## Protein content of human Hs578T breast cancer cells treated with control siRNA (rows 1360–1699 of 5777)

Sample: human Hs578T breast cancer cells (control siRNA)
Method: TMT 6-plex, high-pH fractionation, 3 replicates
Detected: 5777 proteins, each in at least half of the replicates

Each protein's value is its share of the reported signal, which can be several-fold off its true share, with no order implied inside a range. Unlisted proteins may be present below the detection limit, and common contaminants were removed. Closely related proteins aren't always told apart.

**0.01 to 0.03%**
AARS2 (Alanine--tRNA ligase, mitochondrial); ABCB6 (ATP-binding cassette sub-family B member 6); ABHD10 (Palmitoyl-protein thioesterase ABHD10, mitochondrial); ABHD12 (Lysophosphatidylserine lipase ABHD12); ABHD16A (Phosphatidylserine lipase ABHD16A); ACAA1 (3-ketoacyl-CoA thiolase, peroxisomal); ACO1 (Cytoplasmic aconitate hydratase); ACSL1 (Long-chain-fatty-acid--CoA ligase 1); ADSL (Adenylosuccinate lyase); AMPD2 (AMP deaminase 2); AP1M1 (AP-1 complex subunit mu-1); APEH (Acylamino-acid-releasing enzyme); ARF6 (ADP-ribosylation factor 6); ARHGAP1 (Rho GTPase-activating protein 1); ARHGEF1 (Rho guanine nucleotide exchange factor 1); ARPC3 (Actin-related protein 2/3 complex subunit 3); ARPC5 (Actin-related protein 2/3 complex subunit 5); ASAH1 (Acid ceramidase); ATP5F1D (ATP synthase F(1) complex subunit delta, mitochondrial); ATP5MG (ATP synthase F(0) complex subunit g, mitochondrial); ATP5PF (ATP synthase peripheral stalk subunit F6, mitochondrial); ATP6V1C1 (V-type proton ATPase subunit C 1); BCS1L (Mitochondrial chaperone BCS1); BNIP1 (Vesicle transport protein SEC20); BZW2 (eIF5-mimic protein 1); CAP2 (Adenylyl cyclase-associated protein 2); CAST (Calpastatin).
CBX5 (Chromobox protein homolog 5); CCDC124 (Coiled-coil domain-containing protein 124); CCDC86 (Coiled-coil domain-containing protein 86); CCDC90B (Coiled-coil domain-containing protein 90B, mitochondrial); CD151 (CD151 antigen); CD276 (CD276 antigen); CD9 (Tetraspanin); CDK11B (Cyclin-dependent kinase 11B); CELF1 (CUG triplet repeat, RNA binding protein 1, isoform CRA_c); CEMIP (Cell migration-inducing and hyaluronan-binding protein); CENPB (Major centromere autoantigen B); CEP170 (Centrosomal protein of 170 kDa); CFL2 (Cofilin-2); CHD2 (Chromodomain-helicase-DNA-binding protein 2); CHMP5 (Charged multivesicular body protein 5); CHORDC1 (Cysteine and histidine-rich domain-containing protein 1); CHP1 (Calcineurin B homologous protein 1); CIRBP (Cold-inducible RNA-binding protein); CISD1 (CDGSH iron-sulfur domain-containing protein 1); CISD2 (CDGSH iron-sulfur domain-containing protein 2); COL5A2 (Collagen alpha-2(V) chain); COPZ1 (Coatomer subunit zeta-1); CPD (Carboxypeptidase D); CPSF7 (Cleavage and polyadenylation specificity factor subunit 7); CPT2 (Carnitine O-palmitoyltransferase 2, mitochondrial); CRIP2 (Cysteine-rich protein 2); CRNKL1 (Crooked neck-like protein 1).
CYCS (Cytochrome c); CYP20A1 (Cytochrome P450 20A1); CYRIB (CYFIP-related Rac1 interactor B); DAG1 (Dystroglycan 1); DDX19A (ATP-dependent RNA helicase DDX19A); DHCR7 (7-dehydrocholesterol reductase); DHX29 (ATP-dependent RNA helicase DHX29); DHX36 (ATP-dependent DNA/RNA helicase DHX36); DLG1 (Disks large homolog 1); DNAJA2 (DnaJ homolog subfamily A member 2); DNAJB4 (DnaJ homolog subfamily B member 4); DNAJC3 (DnaJ homolog subfamily C member 3); DNM1L (Dynamin-1-like protein); DOCK10 (Dedicator of cytokinesis protein 10); DOCK5 (Dedicator of cytokinesis protein 5); DRG1 (Developmentally-regulated GTP-binding protein 1); DTYMK (Thymidylate kinase); ECI1 (Enoyl-CoA delta isomerase 1, mitochondrial); ECI2 (Enoyl-CoA delta isomerase 2); EDIL3 (EGF-like repeat and discoidin I-like domain-containing protein 3); EHD4 (EH domain-containing protein 4); EIF2B3 (Translation initiation factor eIF2B subunit gamma); EIF3F (Eukaryotic translation initiation factor 3 subunit F); EMC2 (ER membrane protein complex subunit 2); EMILIN1 (EMILIN-1); ENAH (Protein enabled homolog); ENG (Endoglin).
EPS8 (Epidermal growth factor receptor kinase substrate 8); ERC1 (ELKS/Rab6-interacting/CAST family member 1); ERGIC1 (Endoplasmic reticulum-Golgi intermediate compartment protein 1); ERLEC1 (Endoplasmic reticulum lectin 1); ERMP1 (Endoplasmic reticulum metallopeptidase 1); ETF1 (Eukaryotic peptide chain release factor subunit 1); FABP5 (Fatty acid-binding protein 5); FAM114A1 (Protein NOXP20); FAM98B (Protein FAM98B); FKBP11 (Peptidyl-prolyl cis-trans isomerase FKBP11); FKBP3 (Peptidyl-prolyl cis-trans isomerase FKBP3); FKBP7 (Peptidyl-prolyl cis-trans isomerase FKBP7); FMNL2 (Formin-like protein 2); FTH1 (Ferritin heavy chain); FYCO1 (FYVE and coiled-coil domain-containing protein 1); FYTTD1 (UAP56-interacting factor); GALNT1 (Polypeptide N-acetylgalactosaminyltransferase 1); GALNT5 (Polypeptide N-acetylgalactosaminyltransferase 5); GBP1 (Guanylate-binding protein 1); GET3 (ATPase GET3); GIGYF2 (GRB10-interacting GYF protein 2); GIPC1 (PDZ domain-containing protein GIPC1); GLO1 (Lactoylglutathione lyase); GNA11 (Guanine nucleotide-binding protein subunit alpha-11); GNA13 (Guanine nucleotide-binding protein subunit alpha-13); GNL2 (Nucleolar GTP-binding protein 2); GNPAT (Dihydroxyacetone phosphate acyltransferase).
GOLGA3 (Golgin subfamily A member 3); GOLGA5 (Golgin subfamily A member 5); GOLPH3 (Golgi phosphoprotein 3); GOT1 (Aspartate aminotransferase, cytoplasmic); GPT2 (Alanine aminotransferase 2); GPX8 (Probable glutathione peroxidase 8); GRSF1 (G-rich sequence factor 1); GRWD1 (Glutamate-rich WD repeat-containing protein 1); GSS (Glutathione synthetase); H0YHG0 (DnaJ homolog subfamily C member 14); HAT1 (Histone acetyltransferase type B catalytic subunit); HCFC1 (HCF N-terminal chain 5); HIBADH (3-hydroxyisobutyrate dehydrogenase, mitochondrial); HIP1 (Huntingtin-interacting protein 1); HMGA2 (High mobility group protein HMGI-C); ICAM1 (Intercellular adhesion molecule 1); ILVBL (2-hydroxyacyl-CoA lyase 2); ITGA8 (Integrin alpha-8); ITPRID2 (Protein ITPRID2); KIAA0368 (Proteasome-associated protein ECM29 homolog); KIF2A (Kinesin-like protein KIF2A); KPNA1 (Importin subunit alpha-5); KPNA2 (Importin subunit alpha-1); KRI1 (Protein KRI1 homolog); KRT18 (Keratin, type I cytoskeletal 18); LAMA5 (Laminin subunit alpha-5); LAMP2 (Lysosome-associated membrane glycoprotein 2).
LANCL1 (Glutathione S-transferase LANCL1); LBR (Delta(14)-sterol reductase LBR); LCP1 (Plastin-2); LGALS3 (Galectin-3); LIG3 (DNA ligase 3); LIMS1 (LIM and senescent cell antigen-like-containing domain protein 1); LNPK (Endoplasmic reticulum junction formation protein lunapark); LPCAT2 (Lysophosphatidylcholine acyltransferase 2); LRRFIP2 (Leucine-rich repeat flightless-interacting protein 2); LTA4H (Leukotriene A-4 hydrolase); LYAR (Cell growth-regulating nucleolar protein); MCUR1 (Mitochondrial calcium uniporter regulator 1); ME1 (NADP-dependent malic enzyme); MESD (LRP chaperone MESD); MFN2 (Mitofusin-2); MICOS13 (MICOS complex subunit MIC13); MOV10 (Helicase MOV-10); MPHOSPH10 (U3 small nucleolar ribonucleoprotein protein MPP10); MRPL1 (Large ribosomal subunit protein uL1m); MRPL48 (Large ribosomal subunit protein mL48); MRPL49 (Large ribosomal subunit protein mL49); MRPS31 (Small ribosomal subunit protein mS31); MRPS6 (Small ribosomal subunit protein bS6m); MT-CO2 (Cytochrome c oxidase subunit 2); MTX2 (Metaxin-2); MXRA7 (Matrix-remodeling-associated protein 7); MXRA8 (Matrix remodeling-associated protein 8).
MYO1E (Unconventional myosin-Ie); MYO5A (Unconventional myosin-Va); NAA50 (N-alpha-acetyltransferase 50); NADK2 (NAD kinase 2, mitochondrial); NANS (N-acetylneuraminate-9-phosphate synthase); NAP1L1 (Nucleosome assembly protein 1-like 1); NAP1L4 (Nucleosome assembly protein 1-like 4); NCAPD2 (Condensin complex subunit 1); NCBP1 (Nuclear cap-binding protein subunit 1); NCSTN (Nicastrin); NDUFA4 (Cytochrome c oxidase subunit NDUFA4); NDUFAF4 (NADH dehydrogenase [ubiquinone] 1 alpha subcomplex assembly factor 4); NDUFB10 (NADH dehydrogenase [ubiquinone] 1 beta subcomplex subunit 10); NDUFB6 (NADH dehydrogenase [ubiquinone] 1 beta subcomplex subunit 6); NEMF (Ribosome quality control complex subunit NEMF); NFIX (Nuclear factor 1 X-type); NHERF2 (Na(+)/H(+) exchange regulatory cofactor NHE-RF2); NLN (Neurolysin, mitochondrial); NMT1 (Glycylpeptide N-tetradecanoyltransferase 1); NNMT (Nicotinamide N-methyltransferase); NOL10 (Nucleolar protein 10); NOL6 (Nucleolar protein 6); NOL7 (U3 small nucleolar RNA-associated protein NOL7); NPTN (Neuroplastin); NT5DC2 (5'-nucleotidase domain-containing protein 2); NUP188 (Nucleoporin NUP188); NUP54 (Nucleoporin p54).
OTUB1 (Ubiquitin thioesterase OTUB1); OXA1L (Mitochondrial inner membrane protein OXA1L); P3H2 (Prolyl 3-hydroxylase 2); P3H3 (Prolyl 3-hydroxylase 3); PARVA (Alpha-parvin); PBRM1 (Protein polybromo-1); PC (Pyruvate carboxylase, mitochondrial); PDLIM1 (PDZ and LIM domain protein 1); PEBP1 (Phosphatidylethanolamine-binding protein 1); PFDN2 (Prefoldin subunit 2); PGAM5 (Serine/threonine-protein phosphatase PGAM5, mitochondrial); PGLS (6-phosphogluconolactonase); PGRMC1 (Membrane-associated progesterone receptor component 1); PHIP (PH-interacting protein); PHLDB1 (Pleckstrin homology-like domain family B member 1); PKD2 (Polycystin-2); PLAA (Phospholipase A-2-activating protein); PLGRKT (Plasminogen receptor (KT)); PLRG1 (Pleiotropic regulator 1); POFUT1 (GDP-fucose protein O-fucosyltransferase 1); POGLUT3 (Protein O-glucosyltransferase 3); POLR2A (DNA-directed RNA polymerase II subunit RPB1); POLR2B (DNA-directed RNA polymerase II subunit RPB2); PPM1G (Protein phosphatase 1G); PPP1R13L (RelA-associated inhibitor); PPP1R9B (Neurabin-2); PPP2CB (Serine/threonine-protein phosphatase 2A catalytic subunit beta isoform).
PPP2R2A (Serine/threonine-protein phosphatase 2A 55 kDa regulatory subunit B alpha isoform); PPP2R5D (Serine/threonine-protein phosphatase 2A 56 kDa regulatory subunit delta isoform); PPP3CA (Protein phosphatase 3 catalytic subunit alpha); PRKAA1 (5'-AMP-activated protein kinase catalytic subunit alpha-1); PRMT5 (Protein arginine N-methyltransferase 5); PRNP (Major prion protein); PRPF3 (U4/U6 small nuclear ribonucleoprotein Prp3); PRPF31 (U4/U6 small nuclear ribonucleoprotein Prp31); PRRC1 (Protein PRRC1); PSMA3 (Proteasome subunit alpha type-3); PSMD4 (26S proteasome non-ATPase regulatory subunit 4); PSMD8 (26S proteasome non-ATPase regulatory subunit 8); PSPC1 (Paraspeckle component 1); PTGES3 (Prostaglandin E synthase 3); PTMS (Parathymosin); PWP2 (Periodic tryptophan protein 2 homolog); RAB12 (Ras-related protein Rab-12); RAB18 (Ras-related protein Rab-18); RAB21 (Ras-related protein Rab-21); RAB32 (Ras-related protein Rab-32); RAD23B (UV excision repair protein RAD23 homolog B); RAE1 (mRNA export factor RAE1); RALB (Ras-related protein Ral-B); RAP2B (Ras-related protein Rap-2b); RBM12 (RNA-binding protein 12); RBM17 (Splicing factor 45); RBM4 (RNA-binding protein 4).
RCL1 (RNA 3'-terminal phosphate cyclase-like protein); RFC4 (Replication factor C subunit 4); RHOA (Transforming protein RhoA); RMDN3 (Regulator of microtubule dynamics protein 3); RO60 (RNA-binding protein RO60); ROCK1 (Rho-associated protein kinase 1); RPF2 (Ribosome production factor 2 homolog); RPL22 (Large ribosomal subunit protein eL22); RPL35 (Large ribosomal subunit protein uL29); RPL36AL (Ribosomal protein eL42-like); RPRD1B (Regulation of nuclear pre-mRNA domain-containing protein 1B); RRP1B (Ribosomal RNA processing protein 1 homolog B); RUSF1 (RUS family member 1); SAR1A (Small COPII coat GTPase SAR1A); SCCPDH (Saccharopine dehydrogenase-like oxidoreductase); SCO1 (Protein SCO1 homolog, mitochondrial); SCYL1 (N-terminal kinase-like protein); SEC11A (Signal peptidase complex catalytic subunit SEC11A); SEC13 (Protein SEC13 homolog); SEC23IP (SEC23-interacting protein); SET (Protein SET); SH3GLB1 (Endophilin-B1); SH3KBP1 (SH3 domain-containing kinase-binding protein 1); SKIC3 (Superkiller complex protein 3); SKP1 (S-phase kinase-associated protein 1); SLC12A2 (Solute carrier family 12 member 2); SLC1A4 (Neutral amino acid transporter A).
SLC25A1 (Tricarboxylate transport protein, mitochondrial); SLC25A20 (Mitochondrial carnitine/acylcarnitine carrier protein); SLC27A4 (Long-chain fatty acid transport protein 4); SLC33A1 (Acetyl-coenzyme A transporter 1); SLC35B2 (Adenosine 3'-phospho 5'-phosphosulfate transporter 1); SLC4A7 (Sodium bicarbonate cotransporter 3); SLIRP (SRA stem-loop-interacting RNA-binding protein, mitochondrial); SLK (STE20-like serine/threonine-protein kinase); SMARCC1 (SWI/SNF complex subunit SMARCC1); SMS (Spermine synthase); SNRNP40 (U5 small nuclear ribonucleoprotein 40 kDa protein); SNRPA1 (U2 small nuclear ribonucleoprotein A'); SNRPF (Small nuclear ribonucleoprotein F); SNTB2 (Beta-2-syntrophin); SNX1 (Sorting nexin-1); SNX3 (Sorting nexin-3); SQLE (Squalene monooxygenase); SRM (Spermidine synthase); SRRM1 (Serine/arginine repetitive matrix protein 1); SSR4 (Translocon-associated protein subunit delta); STAG1 (Cohesin subunit SA-1); STAU2 (Double-stranded RNA-binding protein Staufen homolog 2); STIM1 (STIM1L); STRN (Striatin); STUB1 (E3 ubiquitin-protein ligase CHIP); STXBP3 (Syntaxin-binding protein 3); SUPT5H (Transcription elongation factor SPT5).
SURF6 (Surfeit locus protein 6); TAP1 (Antigen peptide transporter 1); TAP2 (Antigen peptide transporter 2); TARDBP (TAR DNA-binding protein 43); TBCB (Tubulin-folding cofactor B); TCERG1 (Transcription elongation regulator 1); TFG (Protein TFG); THOP1 (Thimet oligopeptidase); THY1 (Thy-1 membrane glycoprotein); TIMP3 (Metalloproteinase inhibitor 3); TM9SF2 (Transmembrane 9 superfamily member 2); TM9SF3 (Transmembrane 9 superfamily member 3); TMF1 (TATA element modulatory factor); TNS1 (Tensin-1); TOMM22 (Mitochondrial import receptor subunit TOM22 homolog); TRA2A (Transformer-2 protein homolog alpha); TRIP12 (E3 ubiquitin-protein ligase TRIP12); TSPO (Translocator protein); TSR1 (Pre-rRNA-processing protein TSR1 homolog); TWF1 (Twinfilin-1); U2SURP (U2 snRNP-associated SURP motif-containing protein); UBE2L3 (Ubiquitin-conjugating enzyme E2 L3); UBE2M (NEDD8-conjugating enzyme Ubc12); UFD1 (Ubiquitin recognition factor in ER-associated degradation protein 1); UQCRQ (Cytochrome b-c1 complex subunit 8); UTP11 (Probable U3 small nucleolar RNA-associated protein 11); UTP14A (U3 small nucleolar RNA-associated protein 14 homolog A).
UTP15 (U3 small nucleolar RNA-associated protein 15 homolog); VCAN (Versican core protein); VPS4B (Vacuolar protein sorting-associated protein 4B); WBP11 (WW domain-binding protein 11); WDR3 (WD repeat-containing protein 3); WDR43 (WD repeat-containing protein 43); WDR46 (WD repeat-containing protein 46); WFS1 (Wolframin); XPO7 (Exportin-7); XRN1 (5'-3' exoribonuclease 1); XXYLT1 (Xyloside xylosyltransferase 1); YKT6 (Synaptobrevin homolog YKT6); YLPM1 (YLP motif-containing protein 1); YME1L1 (ATP-dependent zinc metalloprotease YME1L1); ZC3H14 (Zinc finger CCCH domain-containing protein 14); ZYX (Zyxin).